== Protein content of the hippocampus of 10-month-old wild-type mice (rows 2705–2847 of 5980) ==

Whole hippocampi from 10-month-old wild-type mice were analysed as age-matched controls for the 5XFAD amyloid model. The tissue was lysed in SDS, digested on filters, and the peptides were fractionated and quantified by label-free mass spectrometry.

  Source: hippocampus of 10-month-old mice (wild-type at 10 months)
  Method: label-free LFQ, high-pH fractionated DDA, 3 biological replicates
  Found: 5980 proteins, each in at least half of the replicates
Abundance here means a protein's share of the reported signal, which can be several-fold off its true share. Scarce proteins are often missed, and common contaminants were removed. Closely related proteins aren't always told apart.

2705. RAS protein activator like 2 (Rasal2) | 19 ppm
2706. MICOS complex subunit Mic10 (Micos10) | 19 ppm
2707. Polyadenylate-binding protein-interacting protein 1 (Paip1) | 19 ppm
2708. Pleiotropic regulator 1 (Plrg1) | 19 ppm
2709. Sodium/hydrogen exchanger 6 (Slc9a6) | 19 ppm
2710. Caldesmon 1 (Cald1) | 19 ppm
2711. Xin actin-binding repeat-containing protein 2 (Xirp2) | 19 ppm
2712. Dual specificity mitogen-activated protein kinase kinase 6 (Map2k6) | 19 ppm
2713. Transmembrane protein 126A (Tmem126a) | 19 ppm
2714. Arylsulfatase B (Arsb) | 19 ppm
2715. Anion exchange protein 3 (Slc4a3) | 19 ppm
2716. MICOS complex subunit Mic27 (Apool) | 19 ppm
2717. Tubulin alpha-8 chain (Tuba8) | 19 ppm
2718. Kinesin-like protein (Kif13b) | 19 ppm
2719. Translocon-associated protein subunit delta (Ssr4) | 19 ppm
2720. Serine/threonine-protein kinase 32C (Stk32c) | 19 ppm
2721. Calmin (Clmn) | 19 ppm
2722. ER membrane protein complex subunit 2 (Emc2) | 19 ppm
2723. trypsin (Gm5409) | 19 ppm, seen in 2 of 3
2724. Vesicle-associated membrane protein 7 (Vamp7) | 19 ppm
2725. Immunoglobulin-like domain-containing receptor 2 (Ildr2) | 19 ppm
2726. Ataxin-2 (Atxn2) | 19 ppm
2727. Nuclear receptor-binding protein (Nrbp1) | 19 ppm
2728. Small ribosomal subunit protein mS29 (Dap3) | 19 ppm
2729. Large ribosomal subunit protein eL42 (Rpl36a) | 19 ppm, seen in 2 of 3
2730. Phosphatidylinositol-3,5-bisphosphate 3-phosphatase MTMR2 (Mtmr2) | 19 ppm
2731. Synergin gamma (Synrg) | 19 ppm
2732. Protein CDV3 (Cdv3) | 19 ppm
2733. Disabled homolog 2-interacting protein (Dab2ip) | 19 ppm
2734. Casein kinase I isoform epsilon (Csnk1e) | 18 ppm
2735. Large ribosomal subunit protein mL37 (Mrpl37) | 18 ppm
2736. Embigin (Emb) | 18 ppm
2737. Histone-lysine N-methyltransferase SMYD3 (Smyd3) | 18 ppm
2738. Small nuclear ribonucleoprotein G (Snrpg) | 18 ppm
2739. Annexin A4 (Anxa4) | 18 ppm
2740. Autophagy-related protein 9A (Atg9a) | 18 ppm
2741. Echinoderm microtubule-associated protein-like 4 (Eml4) | 18 ppm
2742. CTP synthase 2 (Ctps2) | 18 ppm
2743. Palmitoyl-protein thioesterase ABHD10, mitochondrial (Abhd10) | 18 ppm
2744. FUN14 domain-containing protein 1 (Fundc1) | 18 ppm
2745. Fructose-2,6-bisphosphatase TIGAR (Tigar) | 18 ppm
2746. Formin-binding protein 1 (Fnbp1) | 18 ppm
2747. RNA-binding protein 39 (Rbm39) | 18 ppm
2748. Glucosamine-6-phosphate deaminase 2 (Gnpda2) | 18 ppm
2749. Galactokinase (Galk1) | 18 ppm
2750. Barrier-to-autointegration factor (Banf1) | 18 ppm
2751. Eukaryotic translation elongation factor 1 epsilon-1 (Eef1e1) | 18 ppm
2752. Translocon-associated protein subunit alpha (Ssr1) | 18 ppm
2753. Dynactin subunit 5 (Dctn5) | 18 ppm
2754. Rho guanine nucleotide exchange factor 10 (Arhgef10) | 18 ppm
2755. Gap junction gamma-3 protein (Gjc3) | 18 ppm
2756. BRISC complex subunit Abraxas 2 (Abraxas2) | 18 ppm
2757. ELMO domain-containing protein 1 (Elmod1) | 18 ppm
2758. U5 small nuclear ribonucleoprotein 40 kDa protein (Snrnp40) | 18 ppm
2759. Coiled-coil domain-containing protein 136 (Ccdc136) | 18 ppm
2760. Glutaredoxin-related protein 5, mitochondrial (Glrx5) | 18 ppm
2761. Transcription elongation regulator 1 (Tcerg1) | 18 ppm
2762. VPS35 endosomal protein-sorting factor-like (Vps35l) | 18 ppm
2763. Trafficking protein particle complex subunit 5 (Trappc5) | 18 ppm
2764. Coatomer subunit gamma-2 (Copg2) | 18 ppm
2765. Translocation protein SEC62 (Sec62) | 18 ppm
2766. Small ribosomal subunit protein mS23 (Mrps23) | 18 ppm
2767. Receptor expression-enhancing protein 2 (Reep2) | 18 ppm
2768. Serine/threonine-protein phosphatase 4 regulatory subunit 4 (Ppp4r4) | 18 ppm
2769. Zinc finger protein 512 (Znf512) | 18 ppm
2770. DnaJ homolog subfamily C member 7 (Dnajc7) | 18 ppm
2771. Clustered mitochondria protein homolog (Cluh) | 18 ppm
2772. Protein farnesyltransferase/geranylgeranyltransferase type-1 subunit alpha (Fnta) | 18 ppm
2773. Trafficking protein particle complex subunit 10 (Trappc10) | 18 ppm
2774. E3 ubiquitin-protein ligase MARCHF5 (Marchf5) | 18 ppm
2775. Lysosome-associated membrane glycoprotein 2 (Lamp2) | 18 ppm
2776. Coiled-coil domain-containing protein 93 (Ccdc93) | 18 ppm
2777. Ubiquitin-fold modifier-conjugating enzyme 1 (Ufc1) | 18 ppm
2778. AP-1 complex subunit sigma-1A (Ap1s1) | 18 ppm
2779. Dual specificity mitogen-activated protein kinase kinase 2 (Map2k2) | 18 ppm
2780. Alanine aminotransferase 2 (Gpt2) | 18 ppm
2781. Glia-derived nexin (Serpine2) | 17 ppm
2782. Thioredoxin reductase-like selenoprotein T (Selenot) | 17 ppm
2783. Ubiquitin carboxyl-terminal hydrolase isozyme L5 (Uchl5) | 17 ppm
2784. Tether containing UBX domain for GLUT4 (Aspscr1) | 17 ppm
2785. Epidermal growth factor receptor kinase substrate 8 (Eps8) | 17 ppm
2786. 1-phosphatidylinositol 4,5-bisphosphate phosphodiesterase delta-1 (Plcd1) | 17 ppm
2787. ADP-ribosylation factor-binding protein GGA3 (Gga3) | 17 ppm
2788. Annexin A3 (Anxa3) | 17 ppm
2789. Prefoldin subunit 1 (Pfdn1) | 17 ppm
2790. Adhesion G protein-coupled receptor B1 (Adgrb1) | 17 ppm
2791. Acylphosphatase-2 (Acyp2) | 17 ppm
2792. RUN domain-containing protein 3A (Rundc3a) | 17 ppm
2793. Sortilin-related receptor (Sorl1) | 17 ppm
2794. 2-amino-3-ketobutyrate coenzyme A ligase, mitochondrial (Gcat) | 17 ppm
2795. VPS10 domain-containing receptor SorCS2 (Sorcs2) | 17 ppm
2796. [Pyruvate dehydrogenase [acetyl-transferring]]-phosphatase 1, mitochondrial (Pdp1) | 17 ppm
2797. Four and a half LIM domains protein 2 (Fhl2) | 17 ppm
2798. Magnesium-dependent phosphatase 1 (Mdp1) | 17 ppm
2799. CXXC motif containing zinc binding protein (Czib) | 17 ppm
2800. Amyloid-beta A4 precursor protein-binding family A member 1 (Apba1) | 17 ppm
2801. Lys-63-specific deubiquitinase BRCC36 (Brcc3) | 17 ppm
2802. Microtubule-associated serine/threonine-protein kinase 3 (Mast3) | 17 ppm
2803. Prostaglandin reductase-3 (Ptgr3) | 17 ppm
2804. Calcium-regulated heat stable protein 1 (Carhsp1) | 17 ppm
2805. Sarcolemmal membrane-associated protein (Slmap) | 17 ppm
2806. Coatomer subunit epsilon (Cope) | 17 ppm
2807. Non-histone chromosomal protein HMG-17 (Hmgn2) | 17 ppm
2808. Translational activator of cytochrome c oxidase 1 (Taco1) | 17 ppm
2809. Pyrroline-5-carboxylate reductase 3 (Pycr3) | 17 ppm
2810. DmX-like protein 1 (Dmxl1) | 17 ppm
2811. Serine protease HTRA2, mitochondrial (Htra2) | 17 ppm
2812. Protein CLEC16A (Clec16a) | 17 ppm
2813. Elongator complex protein 2 (Elp2) | 17 ppm
2814. Ras-related protein Rab-4A (Rab4a) | 17 ppm
2815. Synaptotagmin-5 (Syt5) | 17 ppm
2816. T-cell immunomodulatory protein (Itfg1) | 17 ppm
2817. Flavin reductase (NADPH) (Blvrb) | 17 ppm
2818. ELAV-like protein 4 (Elavl4) | 17 ppm
2819. Tubulin gamma-1 chain (Tubg1) | 17 ppm
2820. AarF domain-containing protein kinase 1 (Adck1) | 17 ppm
2821. U2 snRNP-associated SURP motif-containing protein (U2surp) | 17 ppm
2822. Neurosecretory protein VGF (Vgf) | 17 ppm
2823. L-fucose kinase (Fcsk) | 17 ppm
2824. Nectin-1 (Nectin1) | 17 ppm
2825. Histone deacetylase 2 (Hdac2) | 17 ppm
2826. Protein Shroom2 (Shroom2) | 17 ppm
2827. PITH domain-containing protein 1 (Pithd1) | 17 ppm
2828. Protein DOP1B (Dop1b) | 17 ppm
2829. Dehydrogenase/reductase SDR family member 4 (Dhrs4) | 17 ppm
2830. Pyridoxine-5'-phosphate oxidase (Pnpo) | 17 ppm
2831. Isochorismatase domain-containing protein 1 (Isoc1) | 17 ppm
2832. Protein phosphatase 1G (Ppm1g) | 17 ppm
2833. Adenylate cyclase type 5 (Adcy5) | 17 ppm
2834. Coiled-coil and C2 domain-containing protein 1A (Cc2d1a) | 17 ppm
2835. Immunoglobulin superfamily member 3 (Igsf3) | 17 ppm
2836. Trafficking protein particle complex subunit 4 (Trappc4) | 17 ppm
2837. CDC42 small effector protein 2 (Cdc42se2) | 17 ppm
2838. Trans-Golgi network integral membrane protein 1 (Tgoln1/Tgoln2) | 17 ppm
2839. Calsyntenin-1 (Clstn1) | 17 ppm
2840. Atlastin-2 (Atl2) | 17 ppm
2841. Stromal interaction molecule 1 (Stim1) | 17 ppm
2842. ATP synthase subunit s, mitochondrial (Dmac2l) | 17 ppm
2843. T-complex protein 11-like protein 1 (Tcp11l1) | 17 ppm
2844. Serine incorporator 1 (Serinc1) | 17 ppm
2845. Ephrin type-B receptor 2 (Ephb2) | 17 ppm
2846. Ephrin type-A receptor 5 (Epha5) | 17 ppm
2847. Cullin-4A (Cul4a) | 17 ppm